== ATX2 Histone-lysine N-methyltransferase ATX2 in Arabidopsis thaliana ==

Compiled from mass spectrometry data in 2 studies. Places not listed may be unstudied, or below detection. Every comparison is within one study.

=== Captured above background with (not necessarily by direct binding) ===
biotin-labelled streptavidin pull-downs from transgenic Arabidopsis thaliana seedlings expressing nuclear TurboID-YFP; histone H2B-TurboID pull-down vs nuclear TurboID-YFP control: 6.9-fold (n=3)
GFP-trap pull-downs from nuclei of Arabidopsis thaliana shoot tissue; CHR4 pull-down vs YFP alone: quantified only in CHR4 bait (n=3)
GFP-trap pull-downs from nuclei of Arabidopsis thaliana shoot tissue; AP1 pull-down vs YFP alone: quantified only in AP1 bait (n=3)